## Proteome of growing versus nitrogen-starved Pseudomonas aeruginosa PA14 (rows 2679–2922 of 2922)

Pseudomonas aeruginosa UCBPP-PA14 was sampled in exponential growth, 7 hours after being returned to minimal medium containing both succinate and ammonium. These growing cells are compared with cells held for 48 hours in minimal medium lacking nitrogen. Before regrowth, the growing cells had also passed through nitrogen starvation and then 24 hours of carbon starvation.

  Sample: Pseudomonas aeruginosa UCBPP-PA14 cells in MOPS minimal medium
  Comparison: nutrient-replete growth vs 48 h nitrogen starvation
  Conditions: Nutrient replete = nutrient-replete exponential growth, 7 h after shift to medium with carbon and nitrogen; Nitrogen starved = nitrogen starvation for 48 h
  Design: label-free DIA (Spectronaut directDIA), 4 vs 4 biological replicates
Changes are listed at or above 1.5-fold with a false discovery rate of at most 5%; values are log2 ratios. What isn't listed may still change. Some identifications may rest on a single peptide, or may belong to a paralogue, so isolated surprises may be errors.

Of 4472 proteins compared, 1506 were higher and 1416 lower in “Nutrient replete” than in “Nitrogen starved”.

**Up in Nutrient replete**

| gene name | accession | description | log2 fold change |
| --- | --- | --- | --- |
| PA14_03780 | A0A0H2ZKA3 | Putative transcriptional regulator | +0.7 |
| PA14_55810 | A0A0H2ZGE3 | Putative two-component response regulator | +0.7 |
| PA14_12160 | A0A0H2ZFU8 | Putative murein transglycosylase | +0.7 |
| ddpX | A0A0H2ZFA5 | D-alanyl-D-alanine dipeptidase | +0.7 |
| pilQ | A0A0H2ZIP5 | Type 4 fimbrial biogenesis outer membrane protein PilQ | +0.7 |
| glnS | Q02KT5 | Glutamine--tRNA ligase | +0.7 |
| ppiA | A0A0H2ZDH5 | Peptidyl-prolyl cis-trans isomerase | +0.7 |
| pilU | A0A0H2ZL88 | Twitching motility protein PilU | +0.7 |
| aroE | A0A0H2ZJY6 | Shikimate dehydrogenase (NADP(+)) | +0.7 |
| PA14_67040 | A0A0H2ZIF9 | Putative amino acid ABC transporter, permease protein | +0.7 |
| PA14_03163 | A0A0H2ZLJ8 | DUF4065 domain-containing protein | +0.7 |
| pirA | A0A0H2Z7E4 | Siderophore receptor protein | +0.7 |
| elaA | A0A0H2ZJ57 | Putative acyltransferase | +0.7 |
| pilJ | A0A0H2ZKI7 | Type IV pili methyl-accepting chemotaxis transducer PilJ | +0.7 |
| PA14_43660 | A0A0H2Z849 | Putative ABC transporter substrate-binding protein | +0.7 |
| pheA | A0A0H2ZDL6 | Bifunctional chorismate mutase/prephenate dehydratase | +0.7 |
| PA14_04660 | A0A0H2ZK04 | Putative signal transduction histidine kinase | +0.7 |
| birA | A0A0H2ZGL0 | Bifunctional ligase/repressor BirA | +0.7 |
| PA14_00070 | A0A0H2ZK05 | D,D-heptose 1,7-bisphosphate phosphatase | +0.7 |
| rosB | A0A0H2ZJU2 | Putative potassium efflux protein | +0.7 |
| ycbL | A0A0H2Z7G0 | Lactamase_B domain-containing protein | +0.7 |
| PA14_65640 | A0A0H2ZI57 | Phytase-like domain-containing protein | +0.7 |
| PA14_63730 | A0A0H2ZGZ8 | Putative transporter | +0.7 |
| opgH | Q02EU0 | Glucans biosynthesis glucosyltransferase H | +0.7 |
| PA14_19600 | A0A0H2ZED8 | HopJ type III effector protein | +0.7 |
| cysQ | A0A0H2ZIZ4 | 3'(2'),5'-bisphosphate nucleotidase CysQ | +0.7 |
| metG | Q02QX1 | Methionine--tRNA ligase | +0.7 |
| pilC | A0A0H2ZGY4 | Type 4 fimbrial biogenesis protein pilC | +0.7 |
| PA14_46640 | A0A0H2Z895 | Probable siderophore receptor | +0.7 |
| greB | A0A0H2ZCU4 | Transcription elongation factor GreB | +0.7 |
| PA14_66120 | A0A0H2ZIC4 | Spore protein YkvP/CgeB glycosyl transferase-like domain-containing protein | +0.7 |
| PA14_45840 | A0A0H2Z910 | YecA family protein | +0.7 |
| kdgA | A0A0H2ZDJ4 | 2-dehydro-3-deoxy-phosphogluconate aldolase | +0.7 |
| PA14_38680 | A0A0H2ZA41 | Putative transcriptional regulator, LysR family | +0.7 |
| PA14_01150 | A0A0H2ZJ35 | DUF1795 domain-containing protein | +0.7 |
| PA14_18180 | A0A0H2ZEP0 | Putative Antibiotic biosynthesis monooxygenase | +0.7 |
| PA14_68530 | A0A0H2ZJ03 | Putative 3-hydroxyacyl-CoA dehydrogenase, NAD binding domain | +0.7 |
| coaE | A0A0H2ZFX2 | Dephospho-CoA kinase | +0.7 |
| ohr | A0A0H2ZCJ7 | Organic hydroperoxide resistance protein | +0.7 |
| PA14_03130 | A0A0H2ZJP0 | UbiD-like decarboxylase | +0.7 |
| mtnB | Q02KH3 | Methylthioribulose-1-phosphate dehydratase | +0.7 |
| fliS | A0A0H2Z6T1 | Flagellar secretion chaperone FliS | +0.7 |
| aspS | Q02IC5 | Aspartate--tRNA(Asp/Asn) ligase | +0.7 |
| PA14_39440 | A0A0H2ZA86 | Cytochrome c domain-containing protein | +0.7 |
| PA14_00820 | A0A0H2ZJZ5 | Gly-zipper_Omp domain-containing protein | +0.7 |
| PA14_61320 | A0A0H2ZHC2 | Abasic site processing protein | +0.7 |
| alr | A0A0H2ZIG8 | Alanine racemase | +0.7 |
| lnt | Q02SF2 | Apolipoprotein N-acyltransferase | +0.7 |
| PA14_21900 | A0A0H2ZDT3 | Putative HAD-superfamily hydrolase | +0.7 |
| gatA | Q02GV8 | Glutamyl-tRNA(Gln) amidotransferase subunit A | +0.7 |
| gatB | Q02GV7 | Aspartyl/glutamyl-tRNA(Asn/Gln) amidotransferase subunit B | +0.7 |
| sppA | A0A0H2ZD38 | Putative peptidase | +0.7 |
| rluC | A0A0H2ZBU3 | Pseudouridine synthase | +0.7 |
| PA14_16150 | A0A0H2ZES6 | Putative phage shock protein | +0.7 |
| PA14_13950 | A0A0H2ZE83 | Uncharacterized protein | +0.7 |
| glyS | Q02V73 | Glycine--tRNA ligase beta subunit | +0.7 |
| hupA | A0A0H2ZJ52 | Putative DNA-binding protein HU family | +0.7 |
| PA14_60270 | A0A0H2ZH51 | Putative Glycine/D-amino acid oxidases | +0.7 |
| PA14_10200 | A0A0H2ZG36 | Putative TonB-dependent receptor protein | +0.7 |
| rlmH | Q02SH1 | Ribosomal RNA large subunit methyltransferase H | +0.7 |
| PA14_21440 | A0A0H2ZE26 | Putative HIT family protein | +0.7 |
| PA14_01550 | A0A0H2ZK60 | Putative lipoprotein | +0.7 |
| nusB | A0A0H2ZFV5 | Transcription antitermination protein NusB | +0.7 |
| nagE | A0A0H2ZF60 | Putative Phosphotransferase system, N-acetylglucosamine-specific enzyme IIABC | +0.7 |
| PA14_09770 | A0A0H2ZG10 | Putative transcriptional regulator, AraC family | +0.7 |
| PA14_32770 | A0A0H2ZBF0 | Secreted protein | +0.7 |
| PA14_07380 | A0A0H2ZL94 | DUF6985 domain-containing protein | +0.7 |
| glmU | Q02DF6 | Bifunctional protein GlmU | +0.7 |
| aphA | A0A0H2ZKC9 | Acetylpolyamine aminohydrolase | +0.7 |
| PA14_41810 | A0A0H2Z9T4 | Putative transcriptional regulator | +0.7 |
| PA14_67790 | A0A0H2ZHM2 | Putative membrane-bound metallopeptidase | +0.7 |
| purK | A0A0H2ZIH0 | N5-carboxyaminoimidazole ribonucleotide synthase | +0.7 |
| PA14_45510 | A0A0H2Z8V5 | Putative CheW domain protein | +0.7 |
| pmrA | A0A0H2ZHQ0 | Two-component response regulator | +0.7 |
| PA14_06280 | A0A0H2ZKB8 | Uncharacterized protein | +0.7 |
| PA14_02130 | Q02UQ8 | Uncharacterized protein PA14_02130 | +0.7 |
| PA14_12110 | Q02SG5 | UPF0250 protein PA14_12110 | +0.7 |
| PA14_55710 | A0A0H2ZGD6 | Putative lipoate-protein ligase | +0.6 |
| PA14_18870 | A0A0H2ZEH7 | Leucyl-tRNA synthetase | +0.6 |
| gltA | A0A0H2Z9C6 | Citrate synthase | +0.6 |
| xerD | A0A0H2ZF05 | Tyrosine recombinase XerD | +0.6 |
| proA | Q02SH4 | Gamma-glutamyl phosphate reductase | +0.6 |
| btuB | A0A0H2Z8H8 | Putative tonB-dependent receptor | +0.6 |
| PA14_28040 | A0A0H2ZCD4 | Transmembrane protein | +0.6 |
| fimX | A0A0H2ZHA6 | Uncharacterized protein | +0.6 |
| toxR | A0A0H2ZDR3 | Putative LysR-family transcriptional activator | +0.6 |
| sdhB | A0A0H2Z979 | Succinate dehydrogenase (B subunit) | +0.6 |
| PA14_61280 | A0A0H2ZHJ6 | Putative epimerase | +0.6 |
| PA14_46990 | A0A0H2Z870 | Putative two-component response regulator | +0.6 |
| nudC | Q02KW6 | NAD-capped RNA hydrolase NudC | +0.6 |
| PA14_47490 | A0A0H2Z8G2 | Putative enzyme | +0.6 |
| PA14_20100 | A0A0H2ZE76 | Putative ABC-type multidrug transport system, permease component | +0.6 |
| mazG | A0A0H2Z697 | Uncharacterized protein | +0.6 |
| prfC | Q02S69 | Peptide chain release factor 3 | +0.6 |
| nfuA | Q02KZ2 | Fe/S biogenesis protein NfuA | +0.6 |
| PA14_15610 | A0A0H2ZF34 | AAA_13 domain-containing protein | +0.6 |
| PA14_09810 | A0A0H2ZG65 | B3_4 domain-containing protein | +0.6 |
| glk | Q02PZ9 | Glucokinase | +0.6 |
| PA14_24180 | A0A0H2ZDC4 | Chromosome partitioning protein ParA | +0.6 |
| PA14_71000 | A0A0H2ZJ80 | Putative lycine betaine/L-proline ABC transporter, ATP-binding subunit | +0.6 |
| gluQ | Q02FU9 | Glutamyl-Q tRNA(Asp) synthetase | +0.6 |
| PA14_14160 | A0A0H2ZFG8 | Putative acetyltransferase | +0.6 |
| kdsB | Q02PE2 | 3-deoxy-manno-octulosonate cytidylyltransferase | +0.6 |
| PA14_51810 | Q02IC6 | Probable transcriptional regulatory protein PA14_51810 | +0.6 |
| PA14_49280 | A0A0H2Z802 | Probable transglycolase | +0.6 |
| ftsH | A0A0H2ZGU2 | ATP-dependent zinc metalloprotease FtsH | +0.6 |
| PA14_52280 | A0A0H2Z7E0 | Uncharacterized protein | +0.6 |
| PA14_04840 | A0A0H2ZKT1 | Putative hydrolase | +0.6 |
| PA14_47370 | A0A0H2Z8P7 | Signal peptidase I | +0.6 |
| ppx | A0A0H2ZJ54 | Exopolyphosphatase | +0.6 |
| hpaG2 | A0A0H2ZG07 | Putative 4-hydroxyphenylacetate degradation bifunctional isomerase | +0.6 |
| secF | A0A0H2ZFD4 | Protein-export membrane protein SecF | +0.6 |
| cysH | Q02KP7 | Adenosine 5'-phosphosulfate reductase | +0.6 |
| hisZ | Q02F79 | ATP phosphoribosyltransferase regulatory subunit | +0.6 |
| purA | Q02F80 | Adenylosuccinate synthetase | +0.6 |
| tesB | A0A0H2ZEF8 | TesB, acyl-CoA thioesterase II | +0.6 |
| aefA | A0A0H2ZIM0 | Putative small-conductance mechanosensitive channel protein | +0.6 |
| metZ | A0A0H2ZDH9 | O-succinylhomoserine sulfhydrylase | +0.6 |
| PA14_00130 | A0A0H2ZJX8 | PilZ domain-containing protein | +0.6 |
| PA14_57040 | A0A0H2ZGV5 | DUF2470 domain-containing protein | +0.6 |
| atpG | Q02DF3 | ATP synthase gamma chain | +0.6 |
| PA14_23210 | A0A0H2ZDP1 | Putative phosphoglycolate phosphatase | +0.6 |

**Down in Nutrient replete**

| gene | accession | name | log2 fold change |
| --- | --- | --- | --- |
| PA14_28440 | A0A0H2ZCL5 | Uncharacterized protein | -0.7 |
| np20 | A0A0H2ZJL1 | Transcriptional regulator np20 | -0.7 |
| PA14_19360 | A0A0H2ZD61 | Putative acetyltransferase, GNAT family | -0.7 |
| PA14_54710 | A0A0H2Z6R2 | Putative transcriptional regulator | -0.7 |
| yciV | A0A0H2ZDN9 | Putative PHP domain protein | -0.7 |
| PA14_50940 | A0A0H2Z7F9 | WHy domain-containing protein | -0.7 |
| PA14_38570 | A0A0H2Z951 | Putative sigma-54 dependent transcriptional regulator | -0.7 |
| nuoL | A0A0H2ZC78 | NADH dehydrogenase I chain L | -0.7 |
| PA14_06950 | A0A0H2ZLF2 | Putative transcriptional regulator, LuxR family | -0.7 |
| PA14_52930 | A0A0H2Z652 | Probable transcriptional regulator | -0.7 |
| PA14_37200 | A0A0H2ZAJ2 | ATPase | -0.7 |
| PA14_69040 | A0A0H2ZHV8 | 5-formyltetrahydrofolate cyclo-ligase | -0.7 |
| PA14_32700 | A0A0H2ZBF5 | Probable transcriptional regulator | -0.7 |
| PA14_13420 | A0A0H2ZEB9 | Inhibitor of vertebrate lysozyme | -0.7 |
| fdhE | A0A0H2ZHX4 | Protein FdhE homolog | -0.7 |
| nuoE | A0A0H2ZC94 | NADH dehydrogenase I subunit E | -0.7 |
| sixA | A0A0H2Z8Z2 | Putative phosphohistidine phosphatase SixA | -0.7 |
| PA14_51920 | A0A0H2Z7Q3 | Acylphosphatase | -0.7 |
| PA14_02660 | A0A0H2ZK16 | Putative transcriptional regulator, LysR family | -0.7 |
| glnD | Q02RD0 | Bifunctional uridylyltransferase/uridylyl-removing enzyme | -0.7 |
| PA14_04790 | A0A0H2ZL54 | Twin-arginine translocation pathway signal protein | -0.7 |
| cynR | A0A0H2Z992 | Cyn operon transcriptional activator | -0.7 |
| PA14_16550 | A0A0H2ZEQ0 | Putative transcriptional regulator, TetR family | -0.7 |
| htpX | Q02NZ3 | Protease HtpX | -0.7 |
| PA14_13000 | A0A0H2ZFB6 | Probable transcriptional regulator | -0.7 |
| PA14_11310 | A0A0H2ZFV2 | Putative ABC transporter, ATP-binding protein | -0.7 |
| PA14_28560 | A0A0H2ZB89 | TNase-like domain-containing protein | -0.7 |
| PA14_47820 | A0A0H2Z777 | Putative transcriptional regulator | -0.7 |
| PA14_01030 | A0A0H2ZJ24 | Type VI secretion system tube protein Hcp | -0.7 |
| PA14_01870 | A0A0H2ZKG6 | Putative TonB-dependent receptor | -0.7 |
| PA14_19950 | A0A0H2ZE07 | YebG family protein | -0.7 |
| PA14_68955 | A0A0H2ZL71 | Probable FAD-dependent oxidoreductase | -0.7 |
| PA14_17550 | A0A0H2ZEP2 | AMP nucleosidase | -0.7 |
| adhC | A0A0H2ZDH3 | S-(hydroxymethyl)glutathione dehydrogenase | -0.7 |
| PA14_56810 | A0A0H2ZFI0 | Putative lemA-like protein | -0.7 |
| mltF | Q02RN8 | Membrane-bound lytic murein transglycosylase F | -0.7 |
| PA14_45070 | A0A0H2Z947 | Putative potassium channel | -0.7 |
| glpD2 | A0A0H2ZD05 | Putative glycerol-3-phosphate dehydrogenase | -0.7 |
| galU | A0A0H2ZAA4 | UTP--glucose-1-phosphate uridylyltransferase | -0.7 |
| fleQ | A0A0H2Z7X4 | Transcriptional regulator FleQ | -0.7 |
| PA14_49910 | A0A0H2Z877 | Magnesium transporter | -0.7 |
| PA14_49640 | A0A0H2Z844 | Probable transcriptional regulator | -0.7 |
| murG | Q02H28 | UDP-N-acetylglucosamine--N-acetylmuramyl-(pentapeptide) pyrophosphoryl-undecaprenol N-acetylglucosamine transferase | -0.7 |
| ydgB | A0A0H2ZD39 | Oxidoreductase, short chain dehydrogenase/reductase | -0.7 |
| PA14_05660 | A0A0H2ZKY6 | Putative transciptional regulator | -0.7 |
| PA14_12570 | A0A0H2ZFN2 | Probable AsnC-family transcriptional regulator | -0.7 |
| PA14_02020 | A0A0H2ZJY0 | Putative outer membrane porin | -0.7 |
| pncB1 | A0A0H2ZIG0 | Nicotinate phosphoribosyltransferase | -0.7 |
| PA14_18080 | A0A0H2ZDC8 | Putative transcriptional regulator, TetR family | -0.7 |
| ubiH | A0A0H2ZIS9 | 2-octaprenyl-6-methoxyphenyl hydroxylase | -0.7 |
| asnB | A0A0H2ZEF2 | Putative asparagine synthetase, glutamine-hydrolyzing | -0.7 |
| ydjA | A0A0H2ZDF8 | Putative NAD(P)H nitroreductase | -0.7 |
| fixG | A0A0H2Z7Z9 | Putative ferredoxin | -0.7 |
| PA14_06970 | A0A0H2ZLM3 | Putative transcriptional regulator, Cro/CI family | -0.7 |
| PA14_67410 | A0A0H2ZHK4 | HutD family protein | -0.7 |
| PA14_45150 | A0A0H2Z8X8 | Putative transcriptional regulator | -0.7 |
| PA14_53720 | A0A0H2Z7E3 | Probable transcriptional regulator | -0.7 |
| betA | Q02DZ0 | Oxygen-dependent choline dehydrogenase | -0.7 |
| PA14_20880 | A0A0H2ZDS9 | SelT/SelW/SelH family protein | -0.7 |
| aotJ | A0A0H2Z7A1 | Arginine/ornithine binding protein AotJ | -0.7 |
| PA14_04510 | A0A0H2ZKE6 | G domain-containing protein | -0.7 |
| PA14_35250 | A0A0H2ZAW0 | Putative transcriptional regulator, LysR family | -0.7 |
| PA14_68890 | A0A0H2ZHU6 | Putative iron ABC transporter, permease protein | -0.7 |
| emrA | A0A0H2ZL03 | Putative drug resistance transporter, EmrB/QacA family | -0.7 |
| speA | A0A0H2ZHZ8 | Biosynthetic arginine decarboxylase | -0.7 |
| PA14_54480 | A0A0H2Z6Z5 | Folate-binding protein | -0.7 |
| spuA | A0A0H2ZJU4 | Glutamine amidotransferase | -0.7 |
| PA14_72250 | A0A0H2ZIN5 | Putative metalloprotease | -0.7 |
| PA14_47240 | A0A0H2Z8Q5 | Putative transcriptional regulator | -0.7 |
| ubiG | Q02PX7 | Ubiquinone biosynthesis O-methyltransferase | -0.7 |
| fliH | A0A0H2Z7X7 | Probable flagellar assembly protein | -0.7 |
| PA14_57690 | A0A0H2ZFN5 | Z-ring associated protein G | -0.7 |
| PA14_10010 | A0A0H2ZG50 | Putative transcriptional regulator | -0.6 |
| PA14_58320 | A0A0H2ZGM8 | Histidine kinase | -0.6 |
| PA14_25830 | A0A0H2ZD47 | DUF1285 domain-containing protein | -0.6 |
| phnP | A0A0H2ZCW9 | Putative phosphonate metabolism protein | -0.6 |
| PA14_36190 | A0A0H2ZAP4 | Lipoprotein | -0.6 |
| PA14_10090 | A0A0H2ZG96 | Possible LysR family transcription regulator | -0.6 |
| PA14_24150 | A0A0H2ZC19 | CN hydrolase domain-containing protein | -0.6 |
| dsbB1 | Q02TM7 | Disulfide bond formation protein B 1 | -0.6 |
| PA14_58650 | A0A0H2ZGY1 | Putative methyl-accepting chemotaxis protein | -0.6 |
| corA | A0A0H2ZJA8 | Magnesium/cobalt transport protein | -0.6 |
| pelC | A0A0H2ZDC0 | Putative lipoprotein | -0.6 |
| PA14_63350 | A0A0H2ZHW4 | Putative acetyltransferase, GNAT family | -0.6 |
| PA14_21710 | A0A0H2ZDU8 | Putative acetyltransferase | -0.6 |
| msrB | Q02NZ0 | Peptide methionine sulfoxide reductase MsrB | -0.6 |
| fadB | Q02PH8 | Fatty acid oxidation complex subunit alpha | -0.6 |
| PA14_67470 | A0A0H2ZHK8 | DUF924 domain-containing protein | -0.6 |
| kup | Q02I77 | Probable potassium transport system protein Kup | -0.6 |
| adi | A0A0H2Z9Q9 | Putative Orn/Arg/Lys decarboxylase | -0.6 |
| PA14_44840 | A0A0H2Z7U7 | 2-oxo-4-hydroxy-4-carboxy-5-ureidoimidazoline decarboxylase | -0.6 |
| PA14_00980 | A0A0H2ZK07 | FHA domain-containing protein | -0.6 |
| lasI | A0A0H2Z8S3 | Acyl-homoserine-lactone synthase | -0.6 |
| rnfE | Q02QY3 | Ion-translocating oxidoreductase complex subunit E | -0.6 |
| phoU | A0A0H2ZJ65 | Phosphate-specific transport system accessory protein PhoU | -0.6 |
| hemX | A0A0H2ZJ90 | Putative uroporphyrin-III C-methyltransferase | -0.6 |
| paaH | A0A0H2Z879 | Putative 3-hydroxyacyl-CoA dehydrogenase | -0.6 |
| soxR | A0A0H2ZB29 | Redox-sensitive transcriptional activator SoxR | -0.6 |
| gacA | A0A0H2ZC55 | Response regulator GacA | -0.6 |
| PA14_16200 | A0A0H2ZF35 | PLDc_2 domain-containing protein | -0.6 |
| PA14_19010 | A0A0H2ZEH3 | Type six secretion immunity 3 domain-containing protein | -0.6 |
| PA14_44690 | A0A0H2Z7V8 | Putative transcriptional regulator, GntR family | -0.6 |
| PA14_45090 | A0A0H2Z8Y3 | N-methyl-d-aspartate receptor nmdar2c subunit | -0.6 |
| PA14_31680 | A0A0H2ZAJ4 | Autotransporter assembly factor TamA | -0.6 |
| PA14_30760 | A0A0H2ZBX6 | Putative acetyltransferase | -0.6 |
| PA14_00925 | A0A0H2ZKR2 | OmpA-like domain-containing protein | -0.6 |
| moaB2 | A0A0H2ZBX7 | Molybdenum cofactor biosynthesis protein B | -0.6 |
| PA14_48190 | A0A0H2Z805 | Putative transcriptional regulator | -0.6 |
| mxaA | A0A0H2ZAZ7 | Putative non-ribosomal peptide synthetase | -0.6 |
| PA14_26140 | A0A0H2ZCS5 | Putative transcriptional regulator | -0.6 |
| csdA | A0A0H2ZEV8 | Cysteine desulfurase | -0.6 |
| rlmJ | A0A0H2ZIB4 | Ribosomal RNA large subunit methyltransferase J | -0.6 |
| PA14_03510 | A0A0H2ZJR8 | Cupin_2 domain-containing protein | -0.6 |
| lhr1 | A0A0H2ZCL7 | Putative ATP-dependent DNA helicase | -0.6 |
| waaF | A0A0H2ZHE9 | Heptosyltransferase II | -0.6 |
| aguA | Q02UC5 | Agmatine deiminase | -0.6 |
| PA14_61620 | A0A0H2ZHF0 | Putative transcriptional regulator, MerR family | -0.6 |
| PA14_57510 | A0A0H2ZGN9 | Putative secreted lipoprotein | -0.6 |
| PA14_56620 | A0A0H2ZGD0 | Putative transcriptional regulator | -0.6 |
| ycgM | A0A0H2ZKV0 | Putative fumarylacetoacetate hydrolase family protein | -0.6 |
| PA14_15650 | A0A0H2ZEV1 | HTH araC/xylS-type domain-containing protein | -0.6 |
| nadE | Q02F98 | NH(3)-dependent NAD(+) synthetase | -0.6 |